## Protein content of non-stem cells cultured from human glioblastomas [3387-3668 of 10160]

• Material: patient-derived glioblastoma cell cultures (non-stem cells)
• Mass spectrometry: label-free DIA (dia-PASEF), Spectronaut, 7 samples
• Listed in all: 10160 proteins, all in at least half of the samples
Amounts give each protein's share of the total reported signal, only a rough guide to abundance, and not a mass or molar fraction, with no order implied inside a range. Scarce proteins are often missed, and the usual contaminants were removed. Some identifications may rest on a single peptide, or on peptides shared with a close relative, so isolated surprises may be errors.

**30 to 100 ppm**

| Gene | Protein |
| --- | --- |
| AAR2 | Protein AAR2 homolog |
| AASDHPPT | L-aminoadipate-semialdehyde dehydrogenase-phosphopantetheinyl transferase |
| ABHD17A | Alpha/beta hydrolase domain-containing protein 17A |
| ADNP | Activity-dependent neuroprotector homeobox protein |
| AFDN | Afadin |
| ALDH1A3 | Retinaldehyde dehydrogenase 3 |
| ALDH3B1 | Aldehyde dehydrogenase family 3 member B1 |
| AP3B2 | AP-3 complex subunit beta-2 |
| APBA2 | Amyloid-beta A4 precursor protein-binding family A member 2 |
| APOBEC3C | DNA dC->dU-editing enzyme APOBEC-3C |
| APPL1 | DCC-interacting protein 13-alpha |
| ARFGEF2 | Brefeldin A-inhibited guanine nucleotide-exchange protein 2 |
| ARHGAP10 | Rho GTPase-activating protein 10 |
| ASCC2 | Activating signal cointegrator 1 complex subunit 2 |
| ASL | Argininosuccinate lyase |
| ATAD3C | ATPase family AAA domain-containing protein 3C |
| ATG5 | Autophagy protein 5 |
| ATL2 | Atlastin-2 |
| ATRN | Attractin |
| BCL10 | B-cell lymphoma/leukemia 10 |
| BCL2L1 | Bcl-2-like protein 1 |
| BIN3 | Bridging integrator 3 |
| BLOC1S1 | Biogenesis of lysosome-related organelles complex 1 subunit 1 |
| BRCC3 | Lys-63-specific deubiquitinase BRCC36 |
| C1orf122 | Uncharacterized protein C1orf122 |
| C2CD2 | C2 domain-containing protein 2 |
| C8orf33 | UPF0488 protein C8orf33 |
| CALB1 | Calbindin |
| CARD16 | Caspase recruitment domain-containing protein 16 |
| CASP7 | Caspase-7 |
| CAV2 | Caveolin-2 |
| CBLB | E3 ubiquitin-protein ligase CBL-B |
| CCDC80 | Coiled-coil domain-containing protein 80 |
| CCDC9 | Coiled-coil domain-containing protein 9 |
| CCDC9B | Coiled-coil domain-containing protein 9B |
| CCNY | Cyclin-Y |
| CD4 | T-cell surface glycoprotein CD4 |
| CD55 | Complement decay-accelerating factor |
| CDC123 | Translation initiation factor eIF2 assembly protein |
| CDC42BPA | Serine/threonine-protein kinase MRCK alpha |
| CDC42EP2 | Cdc42 effector protein 2 |
| CDH13 | Cadherin-13 |
| CDK11B | Cyclin-dependent kinase 11B |
| CDK2 | Cyclin-dependent kinase 2 |
| CERT1 | Ceramide transfer protein |
| CFI | Complement factor I |
| CHMP2A | Charged multivesicular body protein 2a |
| CLN5 | Bis(monoacylglycero)phosphate synthase CLN5 |
| CLPB | Mitochondrial disaggregase |
| CNOT10 | CCR4-NOT transcription complex subunit 10 |
| CNOT9 | CCR4-NOT transcription complex subunit 9 |
| COG3 | Conserved oligomeric Golgi complex subunit 3 |
| COG7 | Conserved oligomeric Golgi complex subunit 7 |
| COL16A1 | Collagen alpha-1(XVI) chain |
| COPS7B | COP9 signalosome complex subunit 7b |
| CPT2 | Carnitine O-palmitoyltransferase 2, mitochondrial |
| CPZ | Carboxypeptidase Z |
| CSTF2T | Cleavage stimulation factor subunit 2 tau variant |
| DAPK3 | Death-associated protein kinase 3 |
| DDHD1 | Phospholipase DDHD1 |
| DDX47 | Probable ATP-dependent RNA helicase DDX47 |
| DERL2 | Derlin-2 |
| DHCR24 | Delta(24)-sterol reductase |
| DHX57 | Putative ATP-dependent RNA helicase DHX57 |
| DIS3 | Exosome complex exonuclease RRP44 |
| DNAJC1 | DnaJ homolog subfamily C member 1 |
| DNMBP | Dynamin-binding protein |
| DNMT1 | DNA (cytosine-5)-methyltransferase 1 |
| DPP9 | Dipeptidyl peptidase 9 |
| EHBP1 | EH domain-binding protein 1 |
| EI24 | Etoposide-induced protein 2.4 homolog |
| ELAC2 | Zinc phosphodiesterase ELAC protein 2 |
| ELOB | Elongin-B |
| EMC8 | ER membrane protein complex subunit 8 |
| EML3 | Echinoderm microtubule-associated protein-like 3 |
| ENPP2 | Autotaxin |
| EXOC1 | Exocyst complex component 1 |
| EXOSC9 | Exosome complex component RRP45 |
| FAM234A | Protein FAM234A |
| FAM98B | Protein FAM98B |
| FAS | Tumor necrosis factor receptor superfamily member 6 |
| FBXO7 | F-box only protein 7 |
| FGF2 | Fibroblast growth factor 2 |
| FILIP1L | Filamin A-interacting protein 1-like |
| FLAD1 | FAD synthase |
| FMC1 | Protein FMC1 homolog |
| FTSJ3 | pre-rRNA 2'-O-ribose RNA methyltransferase FTSJ3 |
| FUNDC2 | FUN14 domain-containing protein 2 |
| GADD45GIP1 | Large ribosomal subunit protein mL64 |
| GATAD2B | Transcriptional repressor p66-beta |
| GDAP1 | Ganglioside-induced differentiation-associated protein 1 |
| GDF15 | Growth/differentiation factor 15 |
| GOLGA1 | Golgin subfamily A member 1 |
| GOLGA5 | Golgin subfamily A member 5 |
| GOLGA7 | Golgin subfamily A member 7 |
| GOLM1 | Golgi membrane protein 1 |
| GPC4 | Glypican-4 |
| GPRC5A | Retinoic acid-induced protein 3 |
| HDHD5 | Haloacid dehalogenase-like hydrolase domain-containing 5 |
| HSPB2 | Heat shock protein beta-2 |
| HTATSF1 | 17S U2 SnRNP complex component HTATSF1 |
| HYPK | Huntingtin-interacting protein K |
| IKBKG | NF-kappa-B essential modulator |
| INPP1 | Inositol polyphosphate 1-phosphatase |
| INPP5K | Inositol polyphosphate 5-phosphatase K |
| ISCU | Iron-sulfur cluster assembly enzyme ISCU |
| ITGA2 | Integrin alpha-2 |
| JUP | Junction plakoglobin |
| KDELR2 | ER lumen protein-retaining receptor 2 |
| KLHL9 | Kelch-like protein 9 |
| LACTB2 | Endoribonuclease LACTB2 |
| LDLR | Low-density lipoprotein receptor |
| LRBA | Lipopolysaccharide-responsive and beige-like anchor protein |
| LRCH1 | Leucine-rich repeat and calponin homology domain-containing protein 1 |
| LUM | Lumican |
| LZTS1 | Leucine zipper putative tumor suppressor 1 |
| MACROD1 | ADP-ribose glycohydrolase MACROD1 |
| MAGED1 | Melanoma-associated antigen D1 |
| MAN1B1 | Endoplasmic reticulum mannosyl-oligosaccharide 1,2-alpha-mannosidase |
| MCM2 | DNA replication licensing factor MCM2 |
| MEA1 | Male-enhanced antigen 1 |
| MFN1 | Mitofusin-1 |
| MFSD14B | Hippocampus abundant transcript-like protein 1 |
| MFSD5 | Molybdate-anion transporter |
| MICALL2 | MICAL-like protein 2 |
| MIF | Macrophage migration inhibitory factor |
| MINDY3 | Ubiquitin carboxyl-terminal hydrolase MINDY-3 |
| MIX23 | Protein MIX23 |
| MME | Neprilysin |
| MMP28 | Matrix metalloproteinase-28 |
| MPP7 | MAGUK p55 subfamily member 7 |
| MRI1 | Methylthioribose-1-phosphate isomerase |
| MRPL16 | Large ribosomal subunit protein uL16m |
| MRPL2 | Large ribosomal subunit protein uL2m |
| MRPL38 | Large ribosomal subunit protein mL38 |
| MRPL9 | Large ribosomal subunit protein bL9m |
| MRPS16 | Small ribosomal subunit protein bS16m |
| MRPS18B | Small ribosomal subunit protein mS40 |
| MRPS23 | Small ribosomal subunit protein mS23 |
| MRPS30 | Large ribosomal subunit protein mL65 |
| MT-ND4 | NADH-ubiquinone oxidoreductase chain 4 |
| MT2A | Metallothionein-2 |
| MTX2 | Metaxin-2 |
| MYD88 | Myeloid differentiation primary response protein MyD88 |
| MYL4 | Myosin light chain 4 |
| NAA30 | N-alpha-acetyltransferase 30 |
| NAP1L5 | Nucleosome assembly protein 1-like 5 |
| NAT10 | RNA cytidine acetyltransferase |
| NBEA | Neurobeachin |
| NCAPG | Condensin complex subunit 3 |
| NCBP1 | Nuclear cap-binding protein subunit 1 |
| NCK2 | Cytoplasmic protein NCK2 |
| NCOA7 | Nuclear receptor coactivator 7 |
| NECAP1 | Adaptin ear-binding coat-associated protein 1 |
| NELFA | Negative elongation factor A |
| NEU2 | Sialidase-2 |
| NFASC | Neurofascin |
| NIPSNAP2 | Protein NipSnap homolog 2 |
| NOC3L | Nucleolar complex protein 3 homolog |
| NPR3 | Atrial natriuretic peptide receptor 3 |
| NRBP2 | Nuclear receptor-binding protein 2 |
| NT5C2 | Cytosolic purine 5'-nucleotidase |
| NTAN1 | Protein N-terminal asparagine amidohydrolase |
| NUDCD3 | NudC domain-containing protein 3 |
| OAS2 | 2'-5'-oligoadenylate synthase 2 |
| OAS3 | 2'-5'-oligoadenylate synthase 3 |
| P4HTM | Transmembrane prolyl 4-hydroxylase |
| PCBD1 | Pterin-4-alpha-carbinolamine dehydratase |
| PDCD4 | Programmed cell death protein 4 |
| PHC2 | Polyhomeotic-like protein 2 |
| PIK3R2 | Phosphatidylinositol 3-kinase regulatory subunit beta |
| PIP4P1 | Type 1 phosphatidylinositol 4,5-bisphosphate 4-phosphatase |
| PLXNA3 | Plexin-A3 |
| PNKP | Bifunctional polynucleotide phosphatase/kinase |
| PNMA2 | Paraneoplastic antigen Ma2 |
| PNPLA8 | Calcium-independent phospholipase A2-gamma |
| POLR1A | DNA-directed RNA polymerase I subunit RPA1 |
| PON2 | Serum paraoxonase/arylesterase 2 |
| POSTN | Periostin |
| PPIH | Peptidyl-prolyl cis-trans isomerase H |
| PPP1R11 | E3 ubiquitin-protein ligase PPP1R11 |
| PPP1R1B | Protein phosphatase 1 regulatory subunit 1B |
| PPP1R2 | Protein phosphatase inhibitor 2 |
| PRKAR1B | cAMP-dependent protein kinase type I-beta regulatory subunit |
| PRSS23 | Serine protease 23 |
| PTCD3 | Small ribosomal subunit protein mS39 |
| PTPRA | Receptor-type tyrosine-protein phosphatase alpha |
| PTX3 | Pentraxin-related protein PTX3 |
| RAB35 | Ras-related protein Rab-35 |
| RANBP9 | Ran-binding protein 9 |
| RASAL2 | Ras GTPase-activating protein nGAP |
| RBM12B | RNA-binding protein 12B |
| RBMS2 | RNA-binding motif, single-stranded-interacting protein 2 |
| RCAN1 | Calcipressin-1 |
| REPS1 | RalBP1-associated Eps domain-containing protein 1 |
| RETREG2 | Reticulophagy regulator 2 |
| RHOB | Rho-related GTP-binding protein RhoB |
| RIF1 | Telomere-associated protein RIF1 |
| RNASEH2C | Ribonuclease H2 subunit C |
| RNF214 | RING finger protein 214 |
| RNF7 | RING-box protein 2 |
| RPP40 | Ribonuclease P protein subunit p40 |
| RPS4Y1 | Small ribosomal subunit protein eS4, Y isoform 1 |
| RPS6KA3 | Ribosomal protein S6 kinase alpha-3 |
| RRM2 | Ribonucleoside-diphosphate reductase subunit M2 |
| RUSF1 | RUS family member 1 |
| RWDD1 | RWD domain-containing protein 1 |
| RWDD4 | RWD domain-containing protein 4 |
| SAP30BP | SAP30-binding protein |
| SARS2 | Serine--tRNA ligase, mitochondrial |
| SCAF4 | SR-related and CTD-associated factor 4 |
| SEC14L2 | SEC14-like protein 2 |
| SELENOF | Selenoprotein F |
| SEPTIN12 | Septin-12 |
| SEPTIN4 | Septin-4 |
| SF3B4 | Splicing factor 3B subunit 4 |
| SFT2D2 | Vesicle transport protein SFT2B |
| SGCD | Delta-sarcoglycan |
| SHC1 | SHC-transforming protein 1 |
| SHOC2 | Leucine-rich repeat protein SHOC-2 |
| SIRT5 | NAD-dependent protein deacylase sirtuin-5, mitochondrial |
| SLC2A13 | Proton myo-inositol cotransporter |
| SLC31A1 | High affinity copper uptake protein 1 |
| SLC4A10 | Sodium-driven chloride bicarbonate exchanger |
| SLFN5 | Schlafen family member 5 |
| SLTM | SAFB-like transcription modulator |
| SMPD4 | Sphingomyelin phosphodiesterase 4 |
| SMYD5 | Protein-lysine N-trimethyltransferase SMYD5 |
| SNAP23 | Synaptosomal-associated protein 23 |
| SNRNP40 | U5 small nuclear ribonucleoprotein 40 kDa protein |
| SNX27 | Sorting nexin-27 |
| SOX5 | Transcription factor SOX-5 |
| SPIRE1 | Protein spire homolog 1 |
| SPRYD4 | SPRY domain-containing protein 4 |
| STBD1 | Starch-binding domain-containing protein 1 |
| STX18 | Syntaxin-18 |
| STX6 | Syntaxin-6 |
| SUSD2 | Sushi domain-containing protein 2 |
| SYNJ1 | Synaptojanin-1 |
| TARS2 | Threonine--tRNA ligase, mitochondrial |
| TBC1D10B | TBC1 domain family member 10B |
| TBC1D24 | TBC1 domain family member 24 |
| TBRG4 | FAST kinase domain-containing protein 4 |
| TCF25 | Ribosome quality control complex subunit TCF25 |
| TEX10 | Testis-expressed protein 10 |
| THADA | tRNA (32-2'-O)-methyltransferase regulator THADA |
| THOC6 | THO complex subunit 6 |
| THTPA | Thiamine-triphosphatase |
| THUMPD3 | tRNA (guanine(6)-N(2))-methyltransferase THUMP3 |
| TMED1 | Transmembrane emp24 domain-containing protein 1 |
| TMEM128 | Transmembrane protein 128 |
| TMEM179B | Transmembrane protein 179B |
| TMEM19 | Transmembrane protein 19 |
| TNFRSF10B | Tumor necrosis factor receptor superfamily member 10B |
| TOR1AIP2 | Torsin-1A-interacting protein 2 |
| TPBG | Trophoblast glycoprotein |
| TRAPPC9 | Trafficking protein particle complex subunit 9 |
| TRIP13 | Pachytene checkpoint protein 2 homolog |
| TTC38 | Tetratricopeptide repeat protein 38 |
| TXNIP | Thioredoxin-interacting protein |
| UBA7 | Ubiquitin-like modifier-activating enzyme 7 |
| UBASH3B | Ubiquitin-associated and SH3 domain-containing protein B |
| UBE2Q2 | Ubiquitin-conjugating enzyme E2 Q2 |
| UBTF | Nucleolar transcription factor 1 |
| USP51 | Ubiquitin carboxyl-terminal hydrolase 51 |
| UXT | Protein UXT |
| VCPIP1 | Deubiquitinating protein VCPIP1 |
| VIPAS39 | Spermatogenesis-defective protein 39 homolog |
| VPS37A | Vacuolar protein sorting-associated protein 37A |
| VPS37C | Vacuolar protein sorting-associated protein 37C |
| VRK1 | Serine/threonine-protein kinase VRK1 |
| VTI1B | Vesicle transport through interaction with t-SNAREs homolog 1B |
| WDR7 | WD repeat-containing protein 7 |
| WIPF2 | WAS/WASL-interacting protein family member 2 |
| YARS2 | Tyrosine--tRNA ligase, mitochondrial |
| YTHDC2 | 3'-5' RNA helicase YTHDC2 |
| ZC3HC1 | Zinc finger C3HC-type protein 1 |
| ZFYVE16 | Zinc finger FYVE domain-containing protein 16 |
| ZFYVE19 | Abscission/NoCut checkpoint regulator |
| ZMIZ1 | Zinc finger MIZ domain-containing protein 1 |
| ZNF106 | Zinc finger protein 106 |
| ZRANB2 | Zinc finger Ran-binding domain-containing protein 2 |